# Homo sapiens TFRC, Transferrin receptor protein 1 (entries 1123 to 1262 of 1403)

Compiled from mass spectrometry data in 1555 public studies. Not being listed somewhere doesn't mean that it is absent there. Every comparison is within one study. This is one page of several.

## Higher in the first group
• brain microvessels isolated from post-mortem human cortex | development group (neonates and infants) vs children and adults | 1.6x (n=10)
• primary chronic lymphocytic leukemia B cells from peripheral blood of patients, cultured ex vivo | 12 h after BCR stimulation vs before stimulation | 4.2x (n=6)
• primary chronic lymphocytic leukemia B cells from peripheral blood of patients, cultured ex vivo | 24 h after BCR stimulation vs before stimulation | 3.9x (n=6)
• primary chronic lymphocytic leukemia B cells from peripheral blood of patients, cultured ex vivo | 48 h after BCR stimulation vs before stimulation | 26x (n=6)
• primary chronic lymphocytic leukemia B cells from peripheral blood of patients, cultured ex vivo | 96 h after BCR stimulation vs before stimulation | 25x (n=6)
• extracellular vesicles isolated from the interstitium of human colon tissue | colon tumour vs non-tumour mucosa | 1.9x (n=10)
• colon tissue from colorectal cancer patients | colorectal cancer tumor vs adjacent normal tissue | 2.1x (n=45)
• primary human coronary artery endothelial cells cultured for 7 days | 1% O2 vs 20% O2 for 7 days | 1.5x (n=5)
• 10-week cortical organoids differentiated from human induced pluripotent stem cells vs human induced pluripotent stem cells (UCLiOO017-A-1 line) | cortical organoids (BrainPhys medium) vs undifferentiated iPSCs | 1.6x (n=3)
• cultured human cells | Toxoplasma gondii infection vs uninfected | 1.5x (n=6)
• embryoid bodies differentiated from human hi12 iPSCs vs human hi12 induced pluripotent stem cells | embryoid bodies vs iPSCs | 1.3x (n=3)
• embryoid bodies differentiated from human HS980 embryonic stem cells vs human HS980 embryonic stem cells | embryoid body differentiation vs undifferentiated stem cells | 1.6x (n=3)
• human H9 embryonic stem cells grown on Matrigel after passage on mouse feeder fibroblasts | DAP5 shRNA knockdown vs non-targeting shRNA | 1.7x (n=4)
• primary normal human epidermal keratinocytes (NHEK) expanded in culture | UVA irradiation (7 days) vs unirradiated | 2.5x (n=3)
• pan-cytokeratin-positive keratinocytes laser-microdissected from FFPE skin biopsies of people | DRESS vs healthy skin | 1.9x (n=5)
• esophageal biopsies from people | active eosinophilic esophagitis vs controls without active disease | 2.2x (n=15)
• microdissected parenchymal regions of pancreas from pancreatic ductal adenocarcinoma patients | neoplastic parenchyma vs histologically healthy acinar parenchyma | 3x (n=9)
• patient-derived GNS166 glioma stem cells | 5 µM DDI199 (48 h) vs untreated | 1.6x (n=3)
• human Hap1 cells | chloroquine vs untreated | 2.4x (n=2)
• human Hap1 cells | chloroquine vs untreated, both DDI2 knockout | 1.8x (n=2)
• urea-soluble insoluble fraction of human HEK293 cells transfected with huntingtin exon 1 constructs | Httex1 72Q vs Httex1 16Q | 55x (n=3)
• urea-soluble insoluble fraction of human HEK293 cells transfected with huntingtin exon 1 constructs | Httex1 72Q-GFP vs GFP alone | 27x (n=3)
• human HEK293T cells | MLN4924 (2 µM, 24 h) vs DMSO | 1.6x (n=3)
• human HEK293T cells | MG132 vs DMSO in cysteine-free medium | 2x (n=4)
• lysosomes purified from human HEK293T cells | LYSET knockout vs wild type | 5.9x (n=3)
• CD34-positive hematopoietic stem cells from mobilized peripheral blood of healthy donors, expanded in vitro | 14 days on 2D polystyrene vs day 0 | 2.5x (n=4)
• CD34-positive hematopoietic stem cells from mobilized peripheral blood of healthy donors, expanded in vitro | 14 days on 3D PDMS scaffolds vs day 0 | 2.3x (n=4)
• human HFFF-TERT fibroblasts, cell-surface glycoprotein enrichment | vaccinia virus infection (18 h) vs mock | 2.1x (n=2)
• human H9 embryonic stem cell-derived induced neurons at day 20 of differentiation | ATG12 knockout vs wild type | 1.6x (n=4)
• laser-microdissected inner epidermis (excluding stratum corneum) of human skin biopsies | lesional vs non-lesional skin of psoriasis patients | 1.9x (n=8)
• laser-microdissected inner epidermis (excluding stratum corneum) of human skin biopsies | lesional psoriasis skin vs healthy control skin | 2.3x (n=8)
• small extracellular vesicles from the supernatant of human iPSC-derived astrocytes | JC polyomavirus infection (day 21) vs mock infection | 2x (n=4)
• small extracellular vesicles from the supernatant of human iPSC-derived astrocytes | JC polyomavirus infection (day 28) vs mock infection | 2.1x (n=4)
• human iPSC-derived cardiomyocytes | day 60 vs day 5 of maturation, wild type | 3.4x (n=3)
• human iPSC-derived cardiomyocytes | day 60 vs day 5 of maturation, cTnC D65A mutant | 7x (n=3)
• human iPSC-derived macrophages (KOLF2 line) differentiated in culture | LPS (24 h) vs unstimulated | 3.8x (n=3)
• human iPSC-derived (KOLF2.1J) neurons differentiated for 21 days | H1N1 (MOI 5, 5 days) vs mock infection | 1.5x (n=3)
• human Ff-I01 iPSCs differentiated into hepatocyte-like cells in 2D culture | day 4 of differentiation vs day 0 iPSCs | 2.2x (n=2)
• human Ff-I01 iPSCs differentiated into hepatocyte-like cells in 2D culture | day 17 of differentiation vs day 0 iPSCs | 2.2x (n=2)
• human Ff-I01 iPSCs differentiated into hepatocyte-like cells in 2D culture | day 21 of differentiation vs day 0 iPSCs | 1.9x (n=3)
• human jejunal enteroids derived from adult stem cells | basal-out suspension culture vs Matrigel culture, both in differentiation medium for 6 days | 1.5x (n=4)
• lysosomes isolated by Lyso-IP from human K562 CRISPRi cells (total lysosomal extract) | ATP6V1E1 knockdown vs non-targeting control | 7.3x (n=3)
• human imatinib-resistant ImR K562 cells transduced with shRNA | LIN28A shRNA knockdown vs scrambled shRNA | 1.4x (n=3)
• human K562 cells stably transduced with a lentiviral vector | LIN28A overexpression vs empty vector | 1.3x (n=3)
• human KGN granulosa tumor cells | PUM2 siRNA vs non-targeting siRNA | 1.5x (n=3)
• adjacent non-tumour kidney tissue from patients with chromophobe renal cell carcinoma | chromophobe renal cell carcinoma tumour vs adjacent healthy kidney tissue | 3.1x (n=10)
• liver tissue from patients with hepatocellular carcinoma | hepatocellular carcinoma tumor vs adjacent non-tumor tissue | 7.3x (n=124)
• liver tissue of hepatocellular carcinoma patients | hepatocellular carcinoma tumor vs matched adjacent non-tumor tissue | 5x (n=8)
• immune cell-depleted cell pellets (tumor, hepatocyte and stromal cells) from liver tissue of patients with hepatocellular carcinoma | hepatocellular carcinoma tumor vs adjacent non-tumorous liver | 5.2x (n=29)
• human LNCaP prostate cancer cells grown as 3D organoids in matrix | apalutamide-resistant vs parental | 1.6x (n=4)
• early-stage non-small cell lung cancer tumours | squamous cell carcinoma vs adenocarcinoma | 1.8x (n=32)
• early-stage non-small cell lung cancer tumours | large cell carcinoma vs adenocarcinoma | 1.3x (n=22)
• primary non-small cell lung tumours from patients | squamous cell carcinoma vs adenocarcinoma | 3.9x (n=24)
• laser-microdissected cells from FFPE lymph node tissue of a patient with composite lymphoma | classical Hodgkin lymphoma cells vs germinal centre B cells | 2.4x (n=4, technical repeats)
• laser-microdissected cells from FFPE lymph node tissue of a patient with composite lymphoma | classical Hodgkin lymphoma cells vs small lymphocytic lymphoma cells | 3.4x (n=4, technical repeats)
• monocyte-derived myeloid cells from healthy human blood donors vs monocytes from healthy human blood donors | M1 macrophages vs monocytes | 180x (n=3)
• monocyte-derived myeloid cells from healthy human blood donors vs monocytes from healthy human blood donors | M2 macrophages vs monocytes | 230x (n=3)
• human macrophages cultured on type I collagen | M2a vs M1 polarization, both in 2D culture | 4.9x (n=2)
• IL-2 expanded human MAIT cells isolated from blood and cultured | stimulation (anti-CD3/CD28, IL-12, IL-18, 18 h) vs IL-2 only | 3.5x (n=4)
• human MCF-7 breast cancer cells FACS-sorted from 3D spheroids | co-culture with neural progenitor cells vs spheroids alone | 1.5x (n=4)
• human MDA-MB-231 breast cancer cells | Melbourne Medium vs conventional DMEM, both in 2D culture | 2.8x (n=4)
• human MDA-MB-231 triple-negative breast cancer cells | TR-57 (150 nM, 48 h) vs DMSO vehicle | 2.1x (n=11)
• human MDA-MB-231 breast cancer cells vs human MCF-10A breast epithelial cells | MDA-MB-231 triple-negative breast cancer cells vs non-tumorigenic MCF-10A cells | 9.2x (n=9)
• in vitro polarized macrophages derived from blood monocytes of healthy donors | M1 polarization (LPS + IFN-gamma) vs M2 polarization (IL-4 + IL-13) | 1.7x (n=3)
• primary human myotubes differentiated in culture from skeletal muscle myoblasts in serum-free medium | IGF1 supplementation vs none, day 8 of differentiation | 1.7x (n=4)
• primary human myotubes differentiated in culture from skeletal muscle myoblasts in serum-free medium | IGF1 supplementation vs none, day 9 of differentiation | 1.7x (n=4)
• primary human myotubes differentiated in culture from skeletal muscle myoblasts in serum-free medium | IGF1 supplementation vs none, day 10 of differentiation | 1.6x (n=4)
• primary human myotubes differentiated in culture from skeletal muscle myoblasts in serum-free medium | day 10 vs day 1 of differentiation, with IGF1 | 1.8x (n=4)
• human NCI-H929 multiple myeloma cells | KANSL2 overexpression vs empty-vector control | 1.4x (n=4)
• human OVCAR-8 ovarian cancer cells | ATG9A knockout vs sgGAL4 control | 2.1x (n=3)
• human PANC-1 pancreatic cancer cells | RMC-7977 (168 h) vs DMSO | 2.2x (n=3)
• human pancreatic ductal adenocarcinoma cells | JWJ-01-306 (5 days) vs DMSO | 1.7x (n=3)
• pancreatic cells differentiated in vitro from human embryonic stem cell line HUES8 | day 59 duct-like organoids vs day 13 pancreatic progenitors | 1.9x (n=3)
• human PC3 prostate cancer cells vs human RWPE-1 benign prostate epithelial cells | PC3 prostate cancer cells vs benign RWPE-1 cells, both in MEM | 3.4x (n=3)
• bioprinted 3D vascularized placenta barrier tissue models made from primary human trophoblasts and stroma cells | late-stage vs early-stage model | 1.7x (n=3)
• laser-microdissected cells from formalin-fixed prostate tissue of a patient with signet ring cell carcinoma | signet ring carcinoma cells vs non-cancerous epithelial cells | 5.4x (n=3)
• human PSN1 pancreatic cancer cells | JNJ-64619178 plus indisulam (96 h) vs DMSO | 1.8x (n=8)
• human RPE1 cells arrested in G1 with palbociclib | palbociclib alone (enlarged) vs palbociclib plus Torin1 for 6 days | 1.3x (n=3)
• human RPE1 cells arrested in G1 with palbociclib | enlarged cells vs contact-inhibited cells, both in palbociclib for 6 days | 1.6x (n=3)
• human RPTEC/TERT1 renal proximal tubular epithelial cells | FLCN knockout vs FLCN wild-type | 2.1x (n=3)
• in vitro differentiated human SGBS adipocytes | 10 µM TBBPA vs DMSO (8 days) | 1.6x (n=4)
• membrane protein fraction (Triton X-114 detergent phase) of human SHEP21N neuroblastoma cells | 50 nM IMP1088 for 18 h vs DMSO | 1.9x (n=3)
• retinoic acid-differentiated human SH-SY5Y neuroblastoma cells | BCH-HSP-C01 vs DMSO vehicle, in AP4B1 wild type cells | 1.6x (n=6)
• retinoic acid-differentiated human SH-SY5Y neuroblastoma cells | BCH-HSP-C01 vs DMSO vehicle, in AP4B1 knockout cells | 1.5x (n=6)
• human SH-SY5Y neuroblastoma cells infected with Trypanosoma cruzi | ST8Sia2 siRNA silencing vs transfection reagent alone, both infected with T. cruzi | 1.6x (n=3)
• full-thickness skin biopsies from leg wounds of healthy older adults | 2 days after wounding vs 1 day after wounding | 1.5x (n=14)
• full-thickness skin biopsies from leg wounds of healthy older adults | 7 days after wounding vs 1 day after wounding | 1.6x (n=14)
• sputum of adults and adolescents | primary ciliary dyskinesia vs cystic fibrosis before therapy | 13x (n=29)
• patient-derived SU-DIPGXIII diffuse midline glioma cells | FB23-2 (8 µM, 24 h) vs DMSO | 2.9x (n=3)
• in vitro stimulated primary human T cells | chronic vs acute stimulation at day 6 | 2.5x (n=3)
• culture supernatant of human THP-1 cells | TNF plus cycloheximide (4 h) vs before treatment | 4x (n=4)
• culture supernatant of human THP-1 cells | TNF plus cycloheximide (24 h) vs before treatment | 3.4x (n=4)
• extracellular vesicles from human U266 multiple myeloma cells vs extracellular vesicles from human MM.1s multiple myeloma cells | U266 EVs vs MM.1s EVs | 3.3x (n=3)
• human U-2 OS osteosarcoma cells | CPSF6 knockdown vs non-silencing control, both at 32 °C | 1.7x (n=4)
• human U-2 OS osteosarcoma cells | CPSF6 knockdown vs non-silencing control, both at 39 °C | 1.6x (n=4)
• culture supernatant of human U937 cells | TNF plus Smac mimetic plus IDN-6556 (3 h) vs untreated | 20x (n=4)
• culture supernatant of human U937 cells | IDN-6556 added to TNF plus Smac mimetic (3 h) | 13x (n=4)
• culture supernatant of human U937 cells | TNF plus Smac mimetic plus IDN-6556 (7 h) vs untreated | 2.2x (n=4)
• tissue-engineered human veins | reconditioning with whole blood vs decellularized | 2.9x (n=15)
• human WaGa Merkel cell carcinoma cells | BRD4770 (2 days) vs untreated, in TA-knockdown cells | 4.3x (n=3)

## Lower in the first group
• human A431 epidermoid carcinoma cells | gefitinib (48 h) vs untreated, both with control siRNA | 1.4x (n=3)
• human A549 cells | PR8 virus with NS1 F103/M106 infection vs mock | 1.7x (n=6)
• human A549-ACE2 cells | SARS-CoV-2 infection (24 h) vs uninfected | 1.4x (n=2)
• human stem cell-derived lung alveolar type II epithelial cells | nsp15 H235A EndoU mutant vs wild-type SARS-CoV-2 (72 h) | 1.5x (n=3)
• human ASC/TERT1 adipose-derived mesenchymal stem cells carrying an empty vector | osteogenic induction for 14 days vs growth medium (day 0), mock control cells | 4.6x (n=3)
• human ASC/TERT1 adipose-derived mesenchymal stem cells carrying a control shRNA vector | osteogenic induction for 14 days vs growth medium (day 0), control shRNA cells | 5x (n=3)
• brain tissue from human donors | c9+FTLD-TDP vs healthy control | 1.6x (n=10)
• human Calu-3 cells | SARS-CoV-2 infection (24 h) vs mock | 1.5x (n=3)
• human Calu-3 lung adenocarcinoma cells | alpha variant SARS-CoV-2 (7 days) vs not infected | 1.4x (n=3)
• chronically stimulated human primary CD8+ T cells expanded in culture | TWS119 (7 µmol/L) vs DMSO | 2x (n=3)
• human cerebral organoids derived from stem cells | day 120 vs day 0 of differentiation | 1.3x (n=4)
• human CHLA-10 Ewing sarcoma cells with doxycycline-inducible EWSR1-FLI1 shRNA | doxycycline-induced EWSR1-FLI1 knockdown vs untreated | 1.8x (n=3)
• 10-week cortical organoids differentiated from human induced pluripotent stem cells vs human induced pluripotent stem cells (UCLiOO017-A-1 line) | cortical organoids (IDMA medium) vs undifferentiated iPSCs | 1.8x (n=3)
• stably transduced human cultured cells | PIM3 overexpression vs empty vector control | 1.6x (n=3)
• cultured human cells | covalent PIN1 inhibitor CL41 vs DMSO | 1.4x (n=2)
• cultured human cells (FamC set) | Torin vs DMSO | 1.4x (n=4)
• secreted proteins in conditioned medium of cultured human cells | STM METTL3 inhibitor vs DMSO | 1.7x (n=4)
• human neocortex-derived neuroepithelial stem cell cultures | 90 days of differentiation vs undifferentiated stem cells | 1.6x (n=3)
• conditioned medium of human DiFi colorectal cancer cells | 3D bioreactor vs 2D plate culture, exomeres | 2.9x (n=3)
• conditioned medium of human DiFi colorectal cancer cells | 3D bioreactor vs 2D plate culture, supermeres | 4.1x (n=3)
• human EW-22 Ewing sarcoma cells with doxycycline-inducible EWSR1-FLI1 shRNA | doxycycline-induced EWSR1-FLI1 knockdown vs untreated | 2x (n=3)
• human EW-3 Ewing sarcoma cells with doxycycline-inducible EWSR1-ERG shRNA | doxycycline-induced EWSR1-ERG knockdown vs untreated | 2.1x (n=3)
• synaptosomes from postmortem human frontal cortex | C9ORF72 frontotemporal dementia vs control | 2x (n=10)
• human HCCLM3 hepatocellular carcinoma cells | TGFB1 (10 ng/mL, 48 h) vs untreated | 1.9x (n=3)
• human HCT116 colorectal cancer cells | CSC-enriched spheroids in serum-free 3D culture vs adherent parental cells in serum-containing medium | 2.4x (n=3)
• human HEK293 cells | MRPS27 knockout vs wild type | 2.5x (n=4)
• human HEK293 cells | MRPS31 knockout vs wild type | 2x (n=4)
• human HEK293 cells | COX6B1 knockout vs wild type | 1.6x (n=3)
• human HEK293 wild-type cells | hypoxia (1% O2, 1 week) vs normoxia (21% O2) | 1.6x (n=3)
• human HEK293T cells | chronic heat stress 39 °C for 4 days vs 37 °C, Hsp90α knockout | 2.1x (n=3)
• human HEK293T cells | chronic heat stress 39 °C for 1 day vs 37 °C, Hsp90β knockout | 1.6x (n=3)
• human HEK293T cells | chronic heat stress 39 °C for 4 days vs 37 °C, Hsp90β knockout | 2.7x (n=3)
• extracellular vesicles from human HEK-293T cells | TSPAN2 overexpression vs CD63 overexpression | 1.8x (n=3)
• human HEK293T cells | MARCHF6 knockout vs non-targeting control | 1.6x (n=3)
• human Hep3B hepatoma cells with endogenous PNPLA3 (HiBiT-tagged) | PNPLA3-I148M vs wild-type PNPLA3 | 1.3x (n=8)
• hepatic progenitor cells (day 9 of differentiation) derived from human embryonic stem cells | HNF4A DNA-binding domain deletion vs wild type, at day 9 | 2.1x (n=4)
• human HL-60 cells | ATRA (10 µM, 72 h) vs no ATRA, wild type | 5.9x (n=2)
• human HL-60 clone 15 cells | sodium butyrate (0.5 mM, 5 days) vs undifferentiated | 2.8x (n=4)
• human HL-60 clone 15 cells | sodium butyrate plus IL-5 (5 days) vs undifferentiated | 3x (n=4)
• ionizing radiation-induced senescent human hTERT RPE-1 cells | PRDX6 siRNA vs non-targeting siRNA, in senescent cells | 2.7x (n=8)